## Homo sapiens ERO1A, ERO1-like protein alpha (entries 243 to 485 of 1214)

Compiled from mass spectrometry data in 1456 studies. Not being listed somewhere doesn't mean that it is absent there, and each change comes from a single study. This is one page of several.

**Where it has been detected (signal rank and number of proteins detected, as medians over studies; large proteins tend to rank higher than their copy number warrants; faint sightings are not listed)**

BLM cells | no. 860 of 7700 (1 study)
iPSC-derived macrophages | no. 660 of 4500 (4 studies, 280 to 770)
CD4+ T cells | no. 700 of 5200 (4 studies, 460 to 1300)
cardiac fibroblasts | no. 560 of 3200 (2 studies, 420 to 690)
epidermis | no. 420 of 1900 (3 studies, 190 to 700)
temporal artery | no. 640 of 4200 (1 study)
OKF6/TERT1 cells | no. 640 of 4100 (1 study)
U1 cells (Homo sapiens with Human immunodeficiency virus 1) | no. 800 of 6400 (1 study)
HPDE cells | no. 500 of 2500 (1 study)
valve interstitial cells | no. 880 of 7600 (1 study)
DU145 cells | no. 790 of 6200 (2 studies, 660 to 920)
esophageal epithelium | no. 510 of 2500 (1 study)
gingival epithelial cells | no. 340 of 1100 (1 study)
MKL-1 cells (Homo sapiens with Merkel cell polyomavirus) | no. 640 of 3900 (1 study)
bone marrow mesenchymal stromal cells | no. 710 of 4800 (2 studies, 660 to 760)
colorectal adenoma | no. 740 of 5200 (2 studies, 710 to 760)
LPS141 cells | no. 840 of 6600 (1 study)
SW480 cells | no. 840 of 6700 (8 studies, middle half 710 to 950)
A549 cells (Homo sapiens with Simian adenovirus Y25 with Severe acute respiratory syndrome coronavirus 2) | no. 820 of 6400 (1 study)
epithelial cells | no. 550 of 2900 (1 study)
internal thoracic artery endothelial cells | no. 570 of 3000 (1 study)
upper respiratory tract swabs (Homo sapiens with Severe acute respiratory syndrome coronavirus 2) | no. 360 of 1200 (1 study)
HFFF-TERT fibroblasts (Homo sapiens with human cytomegalovirus) | no. 790 of 5800 (1 study)
MDA-MB-231-LM2 cells | no. 780 of 5600 (1 study)
SK-HEP-1 cells | no. 630 of 3600 (1 study)
PLB-985 cells | no. 800 of 5900 (1 study)
SW1463 cells | no. 960 of 8600 (1 study)
SK-N-BE(2)-C cells | no. 720 of 4700 (1 study)
liver microtissues | no. 380 of 1300 (1 study)
colon cancer cells | no. 820 of 6100 (1 study)
colon organoids | no. 600 of 3300 (3 studies, 440 to 930)
pericytes (Homo sapiens with Human immunodeficiency virus 1 with Severe acute respiratory syndrome coronavirus 2) | no. 840 of 6500 (1 study)
Hs68 cells | no. 360 of 1200 (1 study)
Hs 578T cells | no. 790 of 5600 (2 studies, 660 to 920)
A431 cells | no. 830 of 6200 (4 studies, 620 to 900)
induced regulatory T cells | no. 620 of 3500 (1 study)
SNU-C5 cells | no. 950 of 8000 (1 study)
bone marrow | no. 660 of 3800 (2 studies, 620 to 690)
LS174T cells | no. 730 of 4700 (2 studies, 420 to 1000)
HMEC-1 cells | no. 620 of 3300 (1 study)
RT-112 cells | no. 540 of 2600 (2 studies, 200 to 890)
giant cell tumor of bone cells | no. 900 of 7000 (1 study)
cytotrophoblast progenitor cells | no. 580 of 2900 (1 study)
HCT116 cells | no. 810 of 5600 (30 studies, middle half 670 to 1000)
RPMI-8226 cells | no. 750 of 4900 (3 studies, 710 to 1100)
ACH-3P cells | no. 550 of 2600 (1 study)
A549 cells (Homo sapiens with Influenza A virus) | no. 910 of 7100 (4 studies, 670 to 1700)
iPSC-derived neural cells | no. 990 of 8300 (1 study)
primary hepatocytes | no. 770 of 4900 (3 studies, 760 to 880)
prostate cancer cells | no. 1000 of 8400 (2 studies, 250 to 1800)
endothelial cells | no. 560 of 2700 (2 studies, 340 to 790)
iPSC-derived cardiac cells | no. 910 of 6800 (1 study)
HFF-1 cells | no. 750 of 4700 (4 studies, 490 to 930)
A549 cells | no. 870 of 6300 (28 studies, middle half 760 to 1000)
regulatory T cells | no. 610 of 3100 (1 study)
A549 cells (Homo sapiens with Human adenovirus C serotype 5) | no. 820 of 5600 (1 study)
HUVEC-CS cells | no. 850 of 5900 (1 study)
SCC61 cells | no. 630 of 3300 (1 study)
T47D cells | no. 720 of 4300 (8 studies, middle half 580 to 1100)
SK-MEL-28 cells | no. 930 of 7000 (2 studies, 640 to 1200)
UPMM2 cells | no. 610 of 3000 (1 study)
BJ fibroblasts | no. 550 of 2500 (1 study)
dermal fibroblasts | no. 810 of 5300 (10 studies, middle half 610 to 1100)
GP2d cells | no. 880 of 6200 (1 study)
WM239A cells | no. 940 of 7200 (1 study)
NB4 cells | no. 780 of 4900 (2 studies, 580 to 990)
skeletal muscle myotubes | no. 660 of 3400 (2 studies, 580 to 730)
Huh1 cells | no. 860 of 5900 (2 studies, 850 to 880)
stem cell-derived islets | no. 770 of 4700 (1 study)
skin fibroblasts | no. 710 of 3900 (10 studies, middle half 560 to 990)
ML-2 cells | no. 870 of 5800 (1 study)
pelvis | no. 850 of 5400 (1 study)
HFFF-TERT fibroblasts | no. 960 of 6900 (2 studies, 560 to 1400)
HFFF-TERT fibroblasts (Homo sapiens with Vaccinia virus) | no. 960 of 6900 (2 studies, 620 to 1300)
WaGa cells (Homo sapiens with Merkel cell polyomavirus) | no. 750 of 4200 (1 study)
iPSC-derived microglia | no. 800 of 4800 (4 studies, 430 to 870)
monocytes | no. 620 of 2900 (4 studies, 180 to 1400)
liver endothelial cells | no. 1100 of 8400 (1 study)
skin-derived mast cells | no. 740 of 4100 (1 study)
RKO cells | no. 900 of 5900 (7 studies, 160 to 1000)
tumor interstitial fluid | no. 560 of 2200 (1 study)
tumor-associated macrophages | no. 800 of 4700 (2 studies, 410 to 1200)
cancer-associated fibroblasts | no. 960 of 6700 (2 studies, 950 to 980)
T2 cells | no. 810 of 4700 (1 study)
pericytes (Homo sapiens with Severe acute respiratory syndrome coronavirus 2) | no. 950 of 6500 (1 study)
NCM460 cells | no. 430 of 1300 (1 study)
occipital artery | no. 760 of 4200 (1 study)
Patu-T cells | no. 620 of 2800 (1 study)
H4 neuroglioma cells | no. 700 of 3500 (1 study)
bile duct | no. 810 of 4600 (1 study)
cortical organoids | no. 830 of 4900 (4 studies, 510 to 1500)
stem cell-derived cardiomyocyte aggregates | no. 760 of 4000 (1 study)
UM-UC-3 cells | no. 780 of 4100 (2 studies, 690 to 860)
BJ-5ta cells | no. 970 of 6400 (1 study)
chorionic villi | no. 410 of 1100 (2 studies, 240 to 580)
thyroid | no. 530 of 1900 (2 studies, 250 to 820)
MelJuSo cells | no. 860 of 5000 (2 studies, 750 to 970)
UMRC-2 cells | no. 600 of 2400 (1 study)
SUM159PT cells | no. 910 of 5600 (5 studies, 470 to 2100)
A-498 cells | no. 890 of 5300 (2 studies, 630 to 1200)
urine | no. 470 of 1500 (4 studies, 250 to 1100)
SD-1 cells | no. 930 of 5700 (1 study)
Caco-2 cells (Homo sapiens with Severe acute respiratory syndrome coronavirus 2) | no. 880 of 5100 (4 studies, 500 to 920)
acute myeloid leukemia cells | no. 810 of 4300 (1 study)
olfactory mucosa | no. 710 of 3300 (1 study)
Ishikawa cells | no. 910 of 5400 (2 studies, 410 to 1400)
ovarian tumor | no. 1100 of 7300 (3 studies, 530 to 1100)
MM6 cells | no. 960 of 5900 (1 study)
NALM-6 cells | no. 1100 of 8100 (1 study)
bone marrow stromal stem cells | no. 760 of 3700 (1 study)
MCF-7 cells | no. 850 of 4600 (31 studies, middle half 740 to 1100)
Mono-Mac-6 cells | no. 960 of 6000 (1 study)
Ramos cells | no. 840 of 4500 (5 studies, 720 to 980)
AMO-1 cells | no. 910 of 5300 (1 study)
Huh7 cells (Homo sapiens with MERS coronavirus) | no. 1000 of 6900 (1 study)
T24 cells | no. 830 of 4400 (4 studies, 750 to 890)
U-87 MG cells | no. 900 of 5200 (4 studies, 700 to 1100)
CD8+ T cells | no. 610 of 2400 (4 studies, 360 to 870)
oral squamous cell carcinoma | no. 850 of 4600 (1 study)
midbrain organoids | no. 830 of 4400 (2 studies, 790 to 870)
podocytes | no. 650 of 2700 (2 studies, 620 to 670)
MM.1S cells | no. 940 of 5600 (8 studies, middle half 820 to 1100)
NUGC cells | no. 600 of 2200 (1 study)
cancer cell lines | no. 1100 of 6900 (2 studies, 810 to 1300)
H1299 cells | no. 1100 of 7300 (3 studies, 1000 to 1500)
lymph node | no. 570 of 2000 (1 study)
mesenchymal stem cells | no. 880 of 4800 (4 studies, 710 to 1400)
OSU-CLL cells | no. 370 of 840 (1 study)
brain microvascular endothelial cells | no. 890 of 4900 (5 studies, 780 to 1000)
cervical squamous cell carcinoma cells | no. 1000 of 6300 (1 study)
hTERT RPE-1 cells | no. 1100 of 7100 (3 studies, 850 to 1300)
AML blasts | no. 970 of 5800 (2 studies, 680 to 1300)
pericytes | no. 1000 of 6500 (1 study)
pancreatic ductal adenocarcinoma cells | no. 490 of 1400 (1 study)
HFFF-TERT fibroblasts (Homo sapiens with Human betaherpesvirus 5) | no. 1100 of 7000 (2 studies, 1000 to 1100)
HFF cells infected with parasites (Toxoplasma gondii with Homo sapiens) | no. 820 of 4000 (1 study)
MCF7-TR cells | no. 720 of 3100 (1 study)
PNT1A cells | no. 940 of 5300 (1 study)
iPSC-derived cardioids | no. 870 of 4600 (1 study)
A549-hACE2 cells | no. 1100 of 6700 (1 study)
myoblasts (Homo sapiens with Zika virus) | no. 740 of 3300 (1 study)
pelvis bone marrow | no. 960 of 5500 (1 study)
HMy2.C1R cells | no. 1100 of 7700 (1 study)
SK-N-SH cells | no. 740 of 3300 (1 study)
SH-SY5Y cells | no. 1100 of 7300 (14 studies, middle half 760 to 1600)
HCT-15 cells | no. 990 of 5900 (2 studies, 860 to 1100)
A549-hACE2 cells (Homo sapiens with Severe acute respiratory syndrome coronavirus 2) | no. 1100 of 6700 (1 study)
C-28/I2 cells | no. 800 of 3800 (1 study)
rectal cancer | no. 820 of 4000 (1 study)
PC-3 and PC-3M cells | no. 670 of 2600 (1 study)
leukemic stem/progenitor cells | no. 1200 of 7800 (1 study)
aortic endothelial cells | no. 1000 of 6100 (2 studies, 660 to 1400)
liver | no. 890 of 4700 (21 studies, middle half 740 to 1000)
gingival crevicular fluid | no. 390 of 880 (1 study)
pancreatic neuroendocrine neoplasm | no. 1100 of 7000 (1 study)
aortic smooth muscle cells | no. 960 of 5300 (1 study)
osteosarcoma cells | no. 1100 of 7100 (1 study)
HEK293 cells | no. 980 of 5500 (50 studies, middle half 830 to 1200)
MCF10A cells | no. 890 of 4500 (10 studies, middle half 650 to 1100)
neurons | no. 1000 of 5800 (1 study)
1BR3-hTERT cells | no. 1100 of 7400 (1 study)
alveolar type 2 epithelial cells | no. 680 of 2600 (1 study)
hESC-derived organoids | no. 1100 of 7200 (1 study)
bone marrow stromal cells | no. 710 of 2800 (2 studies, 500 to 910)
SW620 cells | no. 940 of 5000 (6 studies, 380 to 1200)
SK-N-BE(2) cells (Homo sapiens with Human alphaherpesvirus 3) | no. 1000 of 5600 (1 study)
293T cells | no. 980 of 5400 (2 studies, 640 to 1300)
EOL-1 cells | no. 1000 of 5900 (1 study)
gingival fibroblasts (Homo sapiens with Human alphaherpesvirus 1) | no. 960 of 5200 (1 study)
BT-549 cells | no. 1000 of 5900 (4 studies, 480 to 1700)
iris | no. 700 of 2800 (1 study)
melanoma | no. 1200 of 7300 (3 studies, 760 to 1700)
HaCaT cells (Homo sapiens with Human alphaherpesvirus 1) | no. 1000 of 5800 (1 study)
OV81.2 cells | no. 1100 of 7200 (1 study)
SW480 and SW620 cells | no. 820 of 3700 (1 study)
AML cells | no. 1000 of 5800 (4 studies, 520 to 1400)
nasal epithelium ALI culture (Homo sapiens with Severe acute respiratory syndrome coronavirus 2) | no. 890 of 4300 (1 study)
naive T cells | no. 1000 of 5400 (1 study)
bone marrow mesenchymal stem cells | no. 1000 of 5500 (2 studies, 850 to 1200)
A549 cells (Homo sapiens with Severe acute respiratory syndrome coronavirus 2) | no. 870 of 4100 (4 studies, 640 to 1400)
KBM-7 cells | no. 1200 of 7500 (1 study)
A375 cells | no. 1000 of 5800 (15 studies, middle half 780 to 1200)
UPMM3 cells | no. 780 of 3200 (1 study)
Huh7 cells | no. 1100 of 6900 (13 studies, middle half 980 to 1300)
T-REx-293 cells | no. 1200 of 7100 (2 studies, 1100 to 1200)
KG-1a cells | no. 1100 of 6000 (1 study)
vertebra bone marrow | no. 1000 of 5400 (1 study)
bone marrow mesenchymal progenitor cells | no. 820 of 3500 (1 study)
IGROV1 cells | no. 1000 of 5200 (1 study)
AC16 cells | no. 1100 of 6500 (2 studies, 1100 to 1200)
Jurkat cells | no. 1100 of 6200 (17 studies, middle half 830 to 1300)
fibroblasts (Homo sapiens with Human betaherpesvirus 5) | no. 1200 of 6900 (1 study)
MIA PaCa-2 cells | no. 1000 of 5200 (11 studies, middle half 900 to 1100)
MOLM-13 cells | no. 980 of 4800 (4 studies, 760 to 2400)
bone marrow leukemic blasts | no. 650 of 2200 (1 study)
vertebra | no. 1100 of 5700 (1 study)
SF188 cells | no. 740 of 2800 (1 study)
liver spheroids | no. 850 of 3600 (2 studies, 620 to 1100)
cerebral organoids | no. 1000 of 5400 (9 studies, middle half 670 to 1300)
PL-21 cells | no. 1100 of 5700 (1 study)
Flp-In T-REx 293 cells | no. 1300 of 8300 (1 study)
SK-N-SH cells (Homo sapiens with West Nile virus) | no. 810 of 3200 (1 study)
H4 cells | no. 1000 of 5100 (1 study)
umbilical vein endothelial cells | no. 920 of 4100 (6 studies, 680 to 1600)
jejunal enterocytes | no. 1100 of 6200 (1 study)
SW48 cells | no. 840 of 3400 (1 study)
renal proximal tubular epithelial cells | no. 1300 of 7500 (1 study)
MEL202 R625G-DEG cells | no. 1300 of 7900 (1 study)
Kasumi-1 cells | no. 970 of 4500 (3 studies, 800 to 1200)
Panc-1 cells | no. 1100 of 5900 (7 studies, 810 to 1300)
nasal epithelium ALI culture | no. 950 of 4300 (1 study)
mesangial cells | no. 1200 of 6800 (1 study)
SK-N-SH cells (Homo sapiens with Japanese encephalitis virus) | no. 820 of 3200 (1 study)
embryo | no. 500 of 1200 (1 study)
meibomian gland carcinoma cells | no. 900 of 3800 (1 study)
Caki-2 cells | no. 840 of 3300 (1 study)
SK-OV-3 cells | no. 970 of 4400 (4 studies, 510 to 1200)
iPSC-derived dopaminergic neurons | no. 1400 of 8800 (1 study)
tear fluid and conjunctival cells | no. 490 of 1100 (1 study)
brown adipocytes | no. 820 of 3100 (1 study)
KM12 cells | no. 1100 of 5500 (2 studies, 720 to 1500)
adipocytes | no. 910 of 3700 (2 studies)
dermal microvascular endothelial cells | no. 1200 of 6700 (2 studies, 1200 to 1300)
pancreatic stellate cells | no. 780 of 2800 (2 studies, 760 to 810)
lung endothelial cells | no. 1400 of 8500 (1 study)
HCA2 fibroblasts | no. 660 of 2000 (1 study)
renal proximal tubular epithelial cells (Homo sapiens with BK polyomavirus) | no. 1300 of 7500 (1 study)
intermediate monocytes | no. 960 of 4100 (1 study)
HEK293 Flp-In cells | no. 1400 of 8400 (1 study)
HFFF2 cells (Homo sapiens with Human betaherpesvirus 5) | no. 1200 of 6800 (1 study)
MNT-1 cells | no. 1100 of 5800 (2 studies, 1100 to 1200)
H226 cells | no. 850 of 3100 (1 study)
SeAx cells | no. 890 of 3500 (1 study)
OMM2.5 cells | no. 880 of 3400 (1 study)
A549-ACE2 cells (Homo sapiens with Severe acute respiratory syndrome-related coronavirus) | no. 1100 of 5700 (1 study)
Huh7 xenograft tumor (Homo sapiens with Mus musculus) | no. 1000 of 4400 (1 study)
HT-29 cells | no. 1300 of 7100 (6 studies, 870 to 2300)
telencephalic organoids | no. 1200 of 5900 (1 study)
OCI-AML5 cells | no. 1200 of 5900 (1 study)
U937 cells | no. 1100 of 5400 (6 studies, 800 to 1800)
SUIT-2.028 cells | no. 640 of 1700 (1 study)
92-1 cells | no. 840 of 2900 (1 study)
A1847 cells | no. 1000 of 4400 (1 study)